Protein content of CHO DP-12 cells on day 8 of a control fed-batch culture (rows 1–406 of 1218)

Antibody-producing Chinese hamster ovary DP-12 cells were grown as a fed-batch suspension culture. Control flasks received supplemented medium on days 3 to 6. By day 8 growth had reached the stationary phase and glucose was starting to run out. The soluble fraction of bead-disrupted cells was analysed.

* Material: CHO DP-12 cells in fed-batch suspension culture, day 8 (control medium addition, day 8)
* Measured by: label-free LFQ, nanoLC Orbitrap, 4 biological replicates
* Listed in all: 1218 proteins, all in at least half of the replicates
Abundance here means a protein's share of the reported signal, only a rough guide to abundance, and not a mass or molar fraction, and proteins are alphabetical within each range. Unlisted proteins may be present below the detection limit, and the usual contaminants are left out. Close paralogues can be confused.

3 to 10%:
* CgPICR_009572 GSTP1
* I79_001469 Transketolase

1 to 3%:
* CgPICR_008004 Peroxiredoxin
* H671_3g10393 Annexin
* Hsp90b1 Endoplasmin
* I79_002954 Peroxiredoxin
* I79_017480 L-lactate dehydrogenase
* Pgd 6-phosphogluconate dehydrogenase, decarboxylating
* Serpinh1

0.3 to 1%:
* Actn1 Alpha-actinin-1
* Arhgdia Rho GDP-dissociation inhibitor 1
* Calm1 Calmodulin
* Cat Catalase
* Cct3 T-complex protein 1 subunit gamma
* Cct5 T-complex protein 1 subunit epsilon
* Cfl1 Cofilin-1
* CgPICR_000418 ACADL
* CgPICR_002654 TXNRD1
* CgPICR_003027 PTGR1
* CgPICR_009657 60S acidic ribosomal protein P2
* CgPICR_009662 Transaldolase
* CgPICR_010203 Transgelin
* CgPICR_013383 Glutathione S-transferase
* CgPICR_014506 D-3-phosphoglycerate dehydrogenase
* CgPICR_015851 60S ribosomal protein L13
* CgPICR_016243
* CgPICR_016315 Superoxide dismutase
* CgPICR_018409 Triosephosphate isomerase
* CgPICR_018568 GAPDH
* CgPICR_019487 Tubulin beta chain
* CgPICR_020604 Calreticulin
* Clic1 Chloride intracellular channel protein
* Cltc Clathrin heavy chain 1-like protein
* Cndp2 Cytosolic non-specific dipeptidase
* Gdi2 Rab GDP dissociation inhibitor
* H671_1g2859 Glutathione S-transferase
* H671_1g3381 Protein S100
* H671_5g14786 C-1-tetrahydrofolate synthase, cytoplasmic
* H671_7g18194 Nucleoside diphosphate kinase
* H671_8g19557 Protein disulfide-isomerase
* Hmgcs1 3-hydroxy-3-methylglutaryl coenzyme A synthase
* I79_001211 Phosphatidylethanolamine-binding protein 1
* I79_002427 Fatty acid synthase
* I79_007989 Farnesyl pyrophosphate synthase
* I79_008638 Malate dehydrogenase
* I79_009786 T-complex protein 1 subunit alpha
* I79_009926 Aldose reductase
* I79_011374 14-3-3 protein zeta/delta
* I79_017373 Bifunctional purine biosynthesis protein PURH
* I79_017410 Prosaposin
* I79_018133 S-formylglutathione hydrolase
* I79_018648 Annexin
* I79_020107 Hypoxia up-regulated protein 1
* I79_021963 Aldose reductase-related protein 2
* I79_022246 Protein DJ-1
* I79_023037 Protein CTLA-2-beta
* I79_023509 Aconitate hydratase, mitochondrial
* LOC100760000 Acetyl-CoA acetyltransferase, cytosolic
* P4hb Protein disulfide-isomerase
* Ppib Peptidyl-prolyl cis-trans isomerase
* Rpl5 Large ribosomal subunit protein uL18
* Rps3a1 40S ribosomal protein S3a
* S100a6 EF-HAND 2 containing protein
* Stip1 Stress-induced-phosphoprotein 1
* Uba1 Ubiquitin activating enzyme E1
* Ywhah 14-3-3 protein eta isoform X2

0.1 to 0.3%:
* Aars Alanyl-tRNA synthetase, cytoplasmic
* Ahcy Adenosylhomocysteinase
* Akr1a1 Aldo-keto reductase family 1 member A1
* Anxa6 Annexin
* Cad CAD protein
* Cap1 Adenylyl cyclase-associated protein
* Cct6a T-complex protein 1 subunit zeta
* Cdc37 Hsp90 co-chaperone Cdc37
* CgPICR_000411 Isocitrate dehydrogenase
* CgPICR_001873
* CgPICR_002480 Citrate synthase
* CgPICR_002699 Leukotriene A(4) hydrolase
* CgPICR_005558 Aspartate aminotransferase
* CgPICR_006465
* CgPICR_007415
* CgPICR_008109 Phosphoglycerate kinase
* CgPICR_009798 Leukocyte elastase inhibitor A
* CgPICR_013028 THOP1
* CgPICR_015357 60S ribosomal protein L35
* CgPICR_015988 COL6A1
* CgPICR_018598
* CgPICR_018727 60S ribosomal protein L23
* CgPICR_020079 Dihydrolipoyl dehydrogenase
* CgPICR_020613 Peroxiredoxin
* Cse1l Exportin-2
* Ctsd Cathepsin D
* Dbi Acyl-CoA-binding protein
* Dstn Destrin
* Eef1b2 Elongation factor 1-beta
* Eif2s3x Eukaryotic translation initiation factor 2 subunit 3
* Eif3b Eukaryotic translation initiation factor 3 subunit B
* Eif4b Eukaryotic translation initiation factor 4B
* Eif4g1 Eukaryotic translation initiation factor 4 gamma 1
* Eif5a Eukaryotic translation initiation factor 5A
* Fabp4 Fatty acid-binding protein, adipocyte
* Fkbp1a Peptidylprolyl isomerase
* H671_1g2857 Glutathione S-transferase Mu 1-like protein
* H671_1g2886 High mobility group protein B1
* H671_1g2904 Cytosol aminopeptidase-like protein
* H671_1g3008 S-(hydroxymethyl)glutathione dehydrogenase
* H671_3g10221 Elongation factor Tu
* H671_3g8924 PDZ and LIM domain protein 1
* H671_4g12093 Dual specificity protein phosphatase 7-like protein
* H671_4g12124 Glucosidase 2 subunit beta-like isoform 2
* Hdlbp Vigilin
* Hnrnpab
* Hnrnpc Heterogeneous nuclear ribonucleoprotein C-like 1-like isoform 1
* Hsph1 Heat shock protein 105 kDa
* I79_000224 Adenine phosphoribosyltransferase
* I79_000830 Trifunctional purine biosynthetic protein adenosine-3
* I79_001432 Complement C1r-A subcomponent
* I79_001578 Leucine-rich PPR motif-containing protein, mitochondrial
* I79_002584 Protein phosphatase 1G
* I79_003541 V-type proton ATPase catalytic subunit A
* I79_003681 Cathepsin B
* I79_003742 Sorbitol dehydrogenase
* I79_004608 Proteasome subunit beta
* I79_007263 Malate dehydrogenase
* I79_007504 Glutathione synthetase
* I79_007616 Protein disulfide-isomerase A6
* I79_008246 CTP synthase
* I79_009139 Stress-70 protein, mitochondrial
* I79_009386 Filamin-B
* I79_009544 Laminin subunit gamma-1
* I79_011593 Granulins
* I79_012022 Peptidylprolyl isomerase
* I79_014532 Sushi, von Willebrand factor type A, EGF and pentraxin domain-containing protein 1
* I79_015184 Serine hydroxymethyltransferase
* I79_016337 T-complex protein 1 subunit beta
* I79_016741 Neutral alpha-glucosidase AB
* I79_016807 Acetyl-CoA acetyltransferase, mitochondrial
* I79_016939 Non-muscle caldesmon
* I79_017147 Large ribosomal subunit protein eL14
* I79_017958 Ribonuclease inhibitor
* I79_018158 Glutathione S-transferase P 2
* I79_018355 Fructose-bisphosphate aldolase
* I79_018538 Galectin
* I79_024805 Reticulocalbin-3
* Kif5b Kinesin-like protein
* Lasp1 LIM and SH3 domain protein 1
* Mvp
* Mydgf Myeloid derived growth factor
* Myh9 Myosin-9
* Nampt Nicotinamide phosphoribosyltransferase
* Nqo1 NAD(P)H dehydrogenase [quinone] 1
* Nsfl1c NSFL1 cofactor p47
* Nudc Nuclear migration protein nudC
* Pa2g4 Proliferation-associated protein 2G4
* Pafah1b3 Platelet-activating factor acetylhydrolase IB subunit gamma-like protein
* Pcbp1 Poly(rC)-binding protein 1
* Pcna Proliferating cell nuclear antigen
* Pdcd6ip Programmed cell death 6-interacting protein
* Pdia3 Protein disulfide-isomerase
* Plin4 Perilipin-4
* Psma1 Proteasome subunit alpha type
* Psma2 Proteasome subunit alpha type
* Psma4 Proteasome subunit alpha type
* Psma6 Proteasome subunit alpha type
* Psmb2 Proteasome subunit beta
* Psmd2 26S proteasome non-ATPase regulatory subunit 2
* Pxdn Peroxidasin-like
* Rpl10a Ribosomal protein
* Rpl11 60S ribosomal protein L11
* Rpl22 Large ribosomal subunit protein eL22
* Rpl3 60S ribosomal protein L3
* Rpl6 60S ribosomal protein L6
* Rpl8 60S ribosomal protein L8
* Rplp0 60S acidic ribosomal protein P0
* Rps19 40S ribosomal protein S19-like protein
* Rps20 Small ribosomal subunit protein uS10
* Rps7 40S ribosomal protein S7
* Rps9 Small ribosomal subunit protein uS4
* Rpsa Laminin receptor
* Rtcb RNA-splicing ligase RtcB homolog
* Set Protein SET
* Sh3bgrl SH3 domain-binding glutamic acid-rich-like protein
* Snd1 Staphylococcal nuclease domain-containing protein
* Strap Serine-threonine kinase receptor-associated protein
* SUCLG1 Succinate--CoA ligase
* Tes Testin
* Trap1 Heat shock protein 75 kDa, mitochondrial
* Txndc5 Thioredoxin domain-containing protein 5
* Tyms Thymidylate synthase
* Usp5 Ubiquitin carboxyl-terminal hydrolase
* Vat1
* Vim Vimentin

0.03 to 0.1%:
* Abce1 ATP-binding cassette sub-family E member 1
* Abcf1 ATP-binding cassette sub-family F member 1-like protein
* ADK Adenosine kinase
* Adsl Adenylosuccinate lyase
* Adss Adenylosuccinate synthetase isozyme 2
* Ahsa1 Activator of 90 kDa heat shock protein ATPase homolog 1
* AI314180 Proteasome-associated protein ECM29-like
* AK2 Adenylate kinase 2, mitochondrial
* Anp32e Acidic leucine-rich nuclear phosphoprotein 32 family member E-like protein
* Arcn1 Coatomer subunit delta
* Arpc1b Actin-related protein 2/3 complex subunit
* Blmh Bleomycin hydrolase
* CASP Caspase 3
* CgPICR_000545
* CgPICR_001474 BLVRA
* CgPICR_002492 ATP synthase subunit beta
* CgPICR_002623 Protein phosphatase 1 regulatory subunit
* CgPICR_003034 TXN
* CgPICR_003095
* CgPICR_003531
* CgPICR_003628 Proteasome subunit beta
* CgPICR_003897
* CgPICR_004401 WDR1
* CgPICR_004913 Pyruvate dehydrogenase E1 component subunit beta
* CgPICR_006176 26S proteasome non-ATPase regulatory subunit 6
* CgPICR_007229 SH3 domain-binding glutamic acid-rich-like protein
* CgPICR_007295
* CgPICR_007649 Proteasome subunit beta
* CgPICR_008589 Fumarylacetoacetase
* CgPICR_009020 Glutathione reductase
* CgPICR_009176
* CgPICR_009377
* CgPICR_009731 GLRX3
* CgPICR_009791 SERPINB6
* CgPICR_010090 EPRS
* CgPICR_010641 RARS
* CgPICR_010795 MTAP
* CgPICR_010865 60S ribosomal protein L27a
* CgPICR_010910 Coatomer subunit beta
* CgPICR_012165 Acetoacetyl-CoA synthetase
* CgPICR_012698
* CgPICR_013490 HDGF
* CgPICR_013590 Protein S100-A13
* CgPICR_014579
* CgPICR_015866 Diphosphomevalonate decarboxylase
* CgPICR_016207 6-phosphogluconolactonase
* CgPICR_018213
* CgPICR_019523 Proteasome subunit beta
* CgPICR_019889 Annexin
* Clta Clathrin light chain
* Cnpy2 Canopy FGF signaling regulator 2
* Copa Coatomer subunit alpha
* Coro1b Coronin
* Cpne1
* Crk Proto-oncogene C-crk
* Csrp1 Cysteine and glycine-rich protein 1
* Cstb Cystatin-B
* Cttn Src substrate cortactin
* Cul5 Cullin-5
* Ddb1 DNA damage-binding protein 1
* Ddx3x ATP-dependent RNA helicase DDX3X
* Ddx5 Putative ATP-dependent RNA helicase DDX5
* Dpp3 Dipeptidyl peptidase 3
* Eef1d Elongation factor 1-delta
* Eef2 EEF2
* Eif2s2 Eukaryotic translation initiation factor 2 subunit 2
* EIF3A Eukaryotic translation initiation factor 3 subunit A
* Eif3c Eukaryotic translation initiation factor 3 subunit C
* EIF3D Eukaryotic translation initiation factor 3 subunit D
* Eif3g Eukaryotic translation initiation factor 3 subunit G
* Eif3i Eukaryotic translation initiation factor 3 subunit I
* EIF3L Eukaryotic translation initiation factor 3 subunit L
* Entpd5 ENTPD5
* Erp29 Endoplasmic reticulum resident protein 29
* Fh Fumarate hydratase, mitochondrial
* G6pdx Glucose-6-phosphate 1-dehydrogenase
* Grpel1 GrpE protein homolog
* H671_1g1151 Regulator of nonsense transcripts 1
* H671_1g1295 Ubiquitin-40S ribosomal protein S27a-like protein
* H671_1g1638 Tropomyosin alpha-1 chain-like protein
* H671_1g2495 Vacuolar proton pump subunit B
* H671_1g2646 Procollagen galactosyltransferase 1
* H671_21221 Glucose-6-phosphate isomerase
* H671_2g6290 Aflatoxin B1 aldehyde reductase member 2
* H671_4g12054 Acetyltransferase component of pyruvate dehydrogenase complex
* H671_4g13227 Heat shock protein Hsp20 containing protein
* H671_4g13282 Glutaminyl-tRNA synthetase-like protein
* H671_5g14782 Heat shock-related protein 2
* H671_xg20529 3-hydroxyacyl-CoA dehydrogenase type-2
* Hnrnpf Heterogeneous nuclear ribonucleoprotein F
* Hspe1 Heat shock protein
* I79_000033 Isopentenyl-diphosphate Delta-isomerase 1
* I79_000619 Non-specific serine/threonine protein kinase
* I79_001156 Monofunctional C1-tetrahydrofolate synthase, mitochondrial
* I79_001246 Lupus La protein-like
* I79_001345 Peptidylprolyl isomerase
* I79_001795 ADP-sugar pyrophosphatase
* I79_002145 Ribosomal L1 domain-containing protein 1
* I79_002545 Trifunctional enzyme subunit alpha, mitochondrial
* I79_002635 Protein-glutamine gamma-glutamyltransferase 2
* I79_002670 Cullin-associated NEDD8-dissociated protein 1
* I79_002708 Phosphoribosylformylglycinamidine synthase
* I79_002890 CUG-BP-and ETR-3-like factor 1
* I79_003356 Aspartyl-tRNA synthetase, cytoplasmic
* I79_003570 Isocitrate dehydrogenase [NAD] subunit, mitochondrial
* I79_004073 Eukaryotic translation initiation factor 2 subunit 1
* I79_004150 Tubulointerstitial nephritis antigen-like
* I79_004301 26S proteasome non-ATPase regulatory subunit 9
* I79_004332 Heat shock 70 kDa protein 4
* I79_005097 Inositol-3-phosphate synthase 1
* I79_006047 Inorganic pyrophosphatase
* I79_006244 Galectin
* I79_006290 N-acetylneuraminate-9-phosphate synthase
* I79_006852 6-phosphofructokinase
* I79_007024 Elongator complex protein 1
* I79_007934 Hematological and neurological expressed 1-like protein
* I79_009559 Eukaryotic translation initiation factor 2A
* I79_009597 Apolipoprotein A-I-binding protein
* I79_011518 Lactoylglutathione lyase
* I79_011666 14-3-3 protein beta/alpha
* I79_011695 Peptidylprolyl isomerase
* I79_012331 Clusterin
* I79_012342 Dihydropyrimidinase-related protein 2
* I79_012433 Proteasome subunit beta type-1
* I79_012527 Isoleucyl-tRNA synthetase, cytoplasmic
* I79_012757 4-trimethylaminobutyraldehyde dehydrogenase
* I79_012981 BH3-interacting domain death agonist
* I79_013090 Myosin-Vb
* I79_013109 UDP-N-acetylhexosamine pyrophosphorylase
* I79_013464 182 kDa tankyrase-1-binding protein
* I79_014170 Lysosomal alpha-glucosidase
* I79_015301 Nidogen-1
* I79_015932 Glutathione S-transferase theta-2
* I79_016665 Aldehyde dehydrogenase family 16 member A1
* I79_017258 [Protein ADP-ribosylarginine] hydrolase
* I79_017328 Purine nucleoside phosphorylase
* I79_018113 Nidogen-1
* I79_018719 Glutathione S-transferase A4
* I79_021203 protein disulfide-isomerase
* I79_021281 von Willebrand factor A domain-containing protein 5A
* I79_021315 BAG family molecular chaperone regulator 3
* I79_021396 Isovaleryl-CoA dehydrogenase, mitochondrial
* I79_021945 Pre-mRNA-processing factor 19
* I79_022367 Nucleobindin-2
* I79_022378 Ras GTPase-activating-like protein IQGAP1
* I79_022432 Serine/arginine repetitive matrix protein 2
* I79_022469 Phosphoglucomutase-2
* I79_022646 Succinate dehydrogenase [ubiquinone] flavoprotein subunit, mitochondrial
* I79_023237 Leucine-rich repeat-containing protein 47
* I79_023832 Leucine-rich repeat flightless-interacting protein 1
* I79_024146 Cytosolic acyl coenzyme A thioester hydrolase
* I79_024324 Glutathione S-transferase Mu 6
* I79_024849 26S proteasome non-ATPase regulatory subunit 5
* Ide
* Idh2 Isocitrate dehydrogenase
* Ilf2 Interleukin enhancer-binding factor 2
* Ilf3 Interleukin enhancer-binding factor 3
* Kars Lysine--tRNA ligase
* Lgmn Legumain
* LOC100754041 Coiled-coil-helix-coiled-coil-helix domain-containing protein 2
* Lrpap1 Alpha-2-macroglobulin receptor-associated protein
* Magohb Protein mago nashi-like
* Mapre1 Microtubule-associated protein RP/EB family member 1-like protein
* Matr3 Matrin-3
* mCG_6739 40S ribosomal protein S21
* Mettl3 Sal-like protein 2
* Mif Macrophage migration inhibitory factor
* Nap1l1 NAP1L1
* Nedd8 Ubiquitin-like protein NEDD8
* Npc2 NPC intracellular cholesterol transporter 2
* Ogdh 2-oxoglutarate dehydrogenase
* Ostf1 Osteoclast-stimulating factor 1
* Oxct1 Succinyl-CoA:3-ketoacid-coenzyme A transferase
* P4ha1 Prolyl 4-hydroxylase subunit alpha-1
* Pabpc1 Polyadenylate-binding protein
* Pdxk Pyridoxal kinase
* Pfdn2 Prefoldin subunit 2
* Pfdn5 Prefoldin subunit 5
* Pir Pirin-like protein
* Pmm2 Phosphomannomutase
* Ppid
* Prmt1 type I protein arginine methyltransferase
* Psmb7 Proteasome subunit beta
* Psmd13 26S proteasome non-ATPase regulatory subunit 13-like protein
* Psmd7 26S proteasome non-ATPase regulatory subunit 7
* Psme2 Proteasome activator complex subunit 2
* Pygb Alpha-1,4 glucan phosphorylase
* Qdpr Dihydropteridine reductase
* Rdx Radixin
* Rpl12
* Rpl23a Rpl23a protein
* Rpl34 Large ribosomal subunit protein eL34
* Rps10 Small ribosomal subunit protein eS10
* Rps15a 40S ribosomal protein S15a
* Rps17 40S ribosomal protein S17
* Rps2 40S ribosomal protein S2
* Rps27 40S ribosomal protein S27
* Sf3a1 Splicing factor 3 subunit 1
* Sf3a3 Splicing factor 3A subunit 3
* Snrnp200 U5 small nuclear ribonucleoprotein 200 kDa helicase
* Snx1 Sorting nexin-1
* Sparc SPARC
* Srxn1 Sulfiredoxin
* SUCLG2 Succinate--CoA ligase
* Tars Threonyl-tRNA synthetase, cytoplasmic
* Tbca Tubulin-specific chaperone A
* Tceb1 Elongin-C
* Tpp2 Tripeptidyl-peptidase 2
* Tuba1b Tubulin alpha chain
* Txnl1 Thioredoxin-like protein 1
* Uap1l1 UDP-N-acetylhexosamine pyrophosphorylase-like protein 1
* Ugp2 UTP--glucose-1-phosphate uridylyltransferase
* Xpnpep1 Xaa-Pro aminopeptidase 1
* Yars Tyrosine--tRNA ligase

The top ranks are held by glutathione S-transferase P, transketolase, endoplasmin, peroxiredoxins and glycolytic enzymes, with superoxide dismutase and catalase also near the top. Only the soluble extract was measured and only protein-unique peptides were quantified, so actins, histones and other families of near-identical proteins are likely underrepresented.